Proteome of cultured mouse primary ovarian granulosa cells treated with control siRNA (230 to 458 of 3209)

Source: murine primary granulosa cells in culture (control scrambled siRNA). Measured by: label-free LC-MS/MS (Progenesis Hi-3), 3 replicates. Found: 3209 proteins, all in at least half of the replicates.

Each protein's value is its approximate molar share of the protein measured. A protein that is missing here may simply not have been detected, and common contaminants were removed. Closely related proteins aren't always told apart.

rank	gene	protein	amount (ppm)
230	Ckb	Creatine kinase B-type	880
231	Atp5pb	ATP synthase peripheral stalk subunit b, mitochondrial	880
232	Vdac2	Non-selective voltage-gated ion channel VDAC2	880
233	Rpl11	Large ribosomal subunit protein uL5	880
234	Ywhab	14-3-3 protein beta/alpha	880
235	Rpl15	Large ribosomal subunit protein eL15	880
236	Eif5a2	Eukaryotic translation initiation factor 5A-2	870
237	Gdi2	Rab GDP dissociation inhibitor beta	870
238	Eef1d	Elongation factor 1-delta	870
239	Rpl4	Large ribosomal subunit protein uL4	870
240	Hadha	Trifunctional enzyme subunit alpha, mitochondrial	860
241	Copb2	Coatomer subunit beta'	860
242	Ak1	Adenylate kinase isoenzyme 1	850
243	Pc	Pyruvate carboxylase, mitochondrial	850
244	Rab1a	Ras-related protein Rab-1A	840
245	Tcp1	T-complex protein 1 subunit alpha	840
246	Glrx3	Glutaredoxin-3	830
247	Serbp1	SERPINE1 mRNA-binding protein 1	830
248	Psmc3	26S proteasome regulatory subunit 6A	830
249	Ptms	Parathymosin	820
250	Lrrc59	Leucine-rich repeat-containing protein 59	810
251	Capns1	Calpain small subunit 1	810
252	Rps9	Small ribosomal subunit protein uS4	810
253	Rpl5	Large ribosomal subunit protein uL18	810
254	Ddx3x	ATP-dependent RNA helicase DDX3X	810
255	Slc3a2	Amino acid transporter heavy chain SLC3A2	800
256	Pcbp1	Poly(rC)-binding protein 1	800
257	Cct5	T-complex protein 1 subunit epsilon	800
258	Wdr1	WD repeat-containing protein 1	800
259	H1-2	Histone H1.2	800
260	G3bp1	Ras GTPase-activating protein-binding protein 1	800
261	Psmd7	26S proteasome non-ATPase regulatory subunit 7	800
262	Hspb1	Heat shock protein beta-1	800
263	Psmd2	26S proteasome non-ATPase regulatory subunit 2	800
264	Dpp3	Dipeptidyl peptidase 3	790
265	Cand1	Cullin-associated NEDD8-dissociated protein 1	790
266	Ndufa4	Cytochrome c oxidase subunit NDUFA4	790
267	Rpl17	Large ribosomal subunit protein uL22	790
268	Pea15	Astrocytic phosphoprotein PEA-15	780
269	Cct4	T-complex protein 1 subunit delta	780
270	Ybx1	Y-box-binding protein 1	780
271	Ctnna1	Catenin alpha-1	780
272	Rps10	Small ribosomal subunit protein eS10	780
273	Hspa9	Stress-70 protein, mitochondrial	770
274	Aco2	Aconitate hydratase, mitochondrial	770
275	Mtco2	Cytochrome c oxidase subunit 2	770
276	Eif3a	Eukaryotic translation initiation factor 3 subunit A	770
277	Flnb	Filamin-B	760
278	Camk1	Calcium/calmodulin-dependent protein kinase type 1	760
279	Rhoa	Transforming protein RhoA	760
280	Aldh2	Aldehyde dehydrogenase, mitochondrial	760
281	Rps26	Small ribosomal subunit protein eS26	760
282	Psmb4	Proteasome subunit beta type-4	760
283	Anxa6	Annexin A6	750
284	Nt5c	5'(3')-deoxyribonucleotidase, cytosolic type	750
285	Rad23b	UV excision repair protein RAD23 homolog B	740
286	Pgls	6-phosphogluconolactonase	740
287	Parva	Alpha-parvin	740
288	Akr1a1/Akr1e2	Aldo-keto reductase family 1 member A1	740
289	Ubxn1	UBX domain-containing protein 1	730
290	Rpl27	Large ribosomal subunit protein eL27	730
291	Psma1	Proteasome subunit alpha type-1	730
292	H1-5	Histone H1.5	720
293	Fasn	Fatty acid synthase	720
294	Chmp5	Charged multivesicular body protein 5	720
295	Akr1c18/Akr1d1	Aldo-keto reductase family 1 member C18	710
296	Pgk2	Phosphoglycerate kinase 2	710
297	Btf3	Transcription factor BTF3	710
298	Hnrnpf	Heterogeneous nuclear ribonucleoprotein F	710
299	Psmd3	26S proteasome non-ATPase regulatory subunit 3	710
300	Gstm1	Glutathione S-transferase Mu 1	700
301	Rpl12	Large ribosomal subunit protein uL11	700
302	Ube2l3	Ubiquitin-conjugating enzyme E2 L3	690
303	Vars1	Valine--tRNA ligase	690
304	Mif	Macrophage migration inhibitory factor	690
305	Taldo1	Transaldolase	680
306	Nup93	Nuclear pore complex protein Nup93	680
307	Phb2	Prohibitin-2	680
308	Surf4	Surfeit locus protein 4	680
309	Ddx3y	ATP-dependent RNA helicase DDX3Y	680
310	Hsbp1	Heat shock factor-binding protein 1	670
311	Cycs	Cytochrome c, somatic	670
312	Actn2	Alpha-actinin-2	670
313	Cope	Coatomer subunit epsilon	670
314	Ybx3	Y-box-binding protein 3	670
315	Rtn4	Reticulon-4	670
316	Hnrnpu	Heterogeneous nuclear ribonucleoprotein U	660
317	Clic1	Chloride intracellular channel protein 1	660
318	Dpysl2	Dihydropyrimidinase-related protein 2	660
319	Ppp2r1a	Serine/threonine-protein phosphatase 2A 65 kDa regulatory subunit A alpha isoform	660
320	Rpl27a	Large ribosomal subunit protein uL15	650
321	Uggt1	UDP-glucose:glycoprotein glucosyltransferase 1	640
322	Cct8	T-complex protein 1 subunit theta	640
323	Uqcrc1	Cytochrome b-c1 complex subunit 1, mitochondrial	640
324	Rpl8	Large ribosomal subunit protein uL2	640
325	Cct3/Cdo1	T-complex protein 1 subunit gamma	640
326	Rpl24	Large ribosomal subunit protein eL24	640
327	Tmed10	Transmembrane emp24 domain-containing protein 10	630
328	Psme1	Proteasome activator complex subunit 1	630
329	Ipo5	Importin-5	630
330	Ddx39b	Spliceosome RNA helicase Ddx39b	630
331	Atp5f1c	ATP synthase F(1) complex subunit gamma, mitochondrial	630
332	Tpm3	Tropomyosin alpha-3 chain	630
333	Ranbp1	Ran-specific GTPase-activating protein	620
334	Hnrnpd	Heterogeneous nuclear ribonucleoprotein D0	620
335	Rps11	Small ribosomal subunit protein uS17	620
336	Eif4h	Eukaryotic translation initiation factor 4H	620
337	Tardbp	TAR DNA-binding protein 43	610
338	Pdhb	Pyruvate dehydrogenase E1 component subunit beta, mitochondrial	610
339	Srsf7	Serine/arginine-rich splicing factor 7	610
340	Hint1	Adenosine 5'-monophosphoramidase HINT1	610
341	C1qbp	Complement component 1 Q subcomponent-binding protein, mitochondrial	610
342	Vdac3	Non-selective voltage-gated ion channel VDAC3	610
343	Ncl	Nucleolin	610
344	Nedd4/Nedd4l	E3 ubiquitin-protein ligase NEDD4	610
345	Atic	Bifunctional purine biosynthesis protein ATIC	610
346	Psma2	Proteasome subunit alpha type-2	610
347	Rps25	Small ribosomal subunit protein eS25	610
348	Dnpep	Aspartyl aminopeptidase	600
349	Txndc5	Thioredoxin domain-containing protein 5	600
350	Marcks	Myristoylated alanine-rich C-kinase substrate	600
351	Atp5pd	ATP synthase peripheral stalk subunit d, mitochondrial	600
352	Phb1	Prohibitin 1	600
353	Arpc2	Actin-related protein 2/3 complex subunit 2	600
354	Dhx9	ATP-dependent RNA helicase A	600
355	Cox5a	Cytochrome c oxidase subunit 5A, mitochondrial	600
356	Rpl10	Large ribosomal subunit protein uL16	600
357	Hnrnpm	Heterogeneous nuclear ribonucleoprotein M	590
358	Psmd12	26S proteasome non-ATPase regulatory subunit 12	590
359	Lmna	Prelamin-A/C	590
360	Csrp1	Cysteine and glycine-rich protein 1	590
361	Sh3gl1	Endophilin-A2	590
362	Nars1	Asparagine--tRNA ligase, cytoplasmic	590
363	Cdc42	Cell division control protein 42 homolog	590
364	Esd	S-formylglutathione hydrolase	590
365	Rpn2	Dolichyl-diphosphooligosaccharide--protein glycosyltransferase subunit 2	590
366	Rpn1	Dolichyl-diphosphooligosaccharide--protein glycosyltransferase subunit 1	580
367	Rcn3	Reticulocalbin-3	580
368	Ptgr3	Prostaglandin reductase-3	580
369	Tmem43	Transmembrane protein 43	570
370	Psmd5	26S proteasome non-ATPase regulatory subunit 5	570
371	Dpysl3	Dihydropyrimidinase-related protein 3	570
372	Rab11b	Ras-related protein Rab-11B	570
373	Copa	Coatomer subunit alpha	570
374	Psma5	Proteasome subunit alpha type-5	570
375	Hspa4	Heat shock 70 kDa protein 4	560
376	Ssr1	Translocon-associated protein subunit alpha	560
377	Hsd17b4	Peroxisomal multifunctional enzyme type 2	560
378	Prdx6	Peroxiredoxin-6	550
379	Ak2	Adenylate kinase 2, mitochondrial	550
380	Dhx15	ATP-dependent RNA helicase DHX15	550
381	Cox5b	Cytochrome c oxidase subunit 5B, mitochondrial	550
382	Cnn1	Calponin-1	540
383	Pakap	PALM2-AKAP2 fusion protein	540
384	Soat1	Sterol O-acyltransferase 1	540
385	Skp1	S-phase kinase-associated protein 1	540
386	Fh	Fumarate hydratase, mitochondrial	540
387	Hdlbp	Vigilin	540
388	Nap1l1	Nucleosome assembly protein 1-like 1	540
389	Tubb6	Tubulin beta-6 chain	540
390	Trim28	Transcription intermediary factor 1-beta	540
391	Pgm1	Phosphoglucomutase-1	540
392	Erh	Enhancer of rudimentary homolog	540
393	Cnpy4	Protein canopy homolog 4	530
394	Psmb6	Proteasome subunit beta type-6	530
395	Pgrmc1	Membrane-associated progesterone receptor component 1	530
396	Inha	Inhibin alpha chain	530
397	Tsc22d1	TSC22 domain family protein 1	530
398	Rpl35a	Large ribosomal subunit protein eL33	530
399	Anxa7	Annexin A7	520
400	Ndrg2	Protein NDRG2	520
401	Slc25a24	Mitochondrial adenyl nucleotide antiporter SLC25A24	520
402	Cyb5r3	NADH-cytochrome b5 reductase 3	520
403	Tgm2	Protein-glutamine gamma-glutamyltransferase 2	520
404	Pcyt1a	Choline-phosphate cytidylyltransferase A	520
405	Eif4a2	Eukaryotic initiation factor 4A-II	520
406	Ppp1cc	Serine/threonine-protein phosphatase PP1-gamma catalytic subunit	520
407	Rpl28	Large ribosomal subunit protein eL28	510
408	Hadh	Hydroxyacyl-coenzyme A dehydrogenase, mitochondrial	510
409	Plod2	Procollagen-lysine,2-oxoglutarate 5-dioxygenase 2	510
410	Aimp2	Aminoacyl tRNA synthase complex-interacting multifunctional protein 2	510
411	Gpi	Glucose-6-phosphate isomerase	510
412	Arl6ip1	ADP-ribosylation factor-like protein 6-interacting protein 1	510
413	G6pdx	Glucose-6-phosphate 1-dehydrogenase X	510
414	Ahcy	Adenosylhomocysteinase	500
415	Syncrip	Heterogeneous nuclear ribonucleoprotein Q	500
416	Snrpe	Small nuclear ribonucleoprotein E	500
417	Papss2	Bifunctional 3'-phosphoadenosine 5'-phosphosulfate synthase 2	500
418	Esyt1	Extended synaptotagmin-1	500
419	Abce1	ATP-binding cassette sub-family E member 1	490
420	Psma8	Proteasome subunit alpha type-8	490
421	Ube2v2	Ubiquitin-conjugating enzyme E2 variant 2	480
422	Rab7a	Ras-related protein Rab-7a	480
423	Rpl19	Large ribosomal subunit protein eL19	480
424	Myh10	Myosin-10	480
425	Mapre1	Microtubule-associated protein RP/EB family member 1	480
426	Atp1a1	Sodium/potassium-transporting ATPase subunit alpha-1	480
427	Eif2s1	Eukaryotic translation initiation factor 2 subunit 1	480
428	Rpl38	Large ribosomal subunit protein eL38	480
429	Por	NADPH--cytochrome P450 reductase	470
430	Fermt2	Fermitin family homolog 2	470
431	Cnpy2	Protein canopy homolog 2	470
432	Dnaja1/Setx/Asb7	DnaJ homolog subfamily A member 1	470
433	Rpl22	Large ribosomal subunit protein eL22	470
434	Srsf2	Serine/arginine-rich splicing factor 2	460
435	Prmt1	Protein arginine N-methyltransferase 1	460
436	Pgp	Glycerol-3-phosphate phosphatase	460
437	Get3	ATPase GET3	460
438	Nceh1	Neutral cholesterol ester hydrolase 1	460
439	Flnc	Filamin-C	460
440	Gls	Glutaminase kidney isoform, mitochondrial	460
441	Cyb5b	Cytochrome b5 type B	450
442	Naxe	NAD(P)H-hydrate epimerase	450
443	Sec23a	Protein transport protein Sec23A	450
444	Rpl23	Large ribosomal subunit protein uL14	450
445	Pa2g4	Proliferation-associated protein 2G4	450
446	Dld	Dihydrolipoyl dehydrogenase, mitochondrial	450
447	Prkar2b	cAMP-dependent protein kinase type II-beta regulatory subunit	450
448	Ctsb	Cathepsin B	450
449	S100a10	Protein S100-A10	440
450	Banf1	Barrier-to-autointegration factor	440
451	Ldhb	L-lactate dehydrogenase B chain	440
452	Hnrnph2	Heterogeneous nuclear ribonucleoprotein H2	440
453	Stip1	Stress-induced-phosphoprotein 1	440
454	Dync1h1	Cytoplasmic dynein 1 heavy chain 1	440
455	Paip2	Polyadenylate-binding protein-interacting protein 2	440
456	Sfpq	Splicing factor, proline- and glutamine-rich	440
457	Anp32b	Acidic leucine-rich nuclear phosphoprotein 32 family member B	440
458	Gdi1	Rab GDP dissociation inhibitor alpha	440